**thiI, Probable tRNA sulfurtransferase, Enterococcus faecalis**

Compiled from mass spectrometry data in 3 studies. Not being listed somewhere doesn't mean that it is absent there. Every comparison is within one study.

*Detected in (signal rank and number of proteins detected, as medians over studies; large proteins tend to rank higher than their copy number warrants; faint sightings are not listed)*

  cultured cells; #280 of 1100 (2 studies, 150 to 420)

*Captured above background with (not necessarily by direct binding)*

  probe-labelled Enterococcus faecalis V583 cells, avidin pull-down; probe A-PM-P1 50 µM vs DMSO: quantified only in P1 50 µM (n=3)
  probe-labelled Enterococcus faecalis V583 cells, avidin pull-down; probe A-PM-P2 50 µM vs DMSO: quantified only in P2 50 µM (n=4)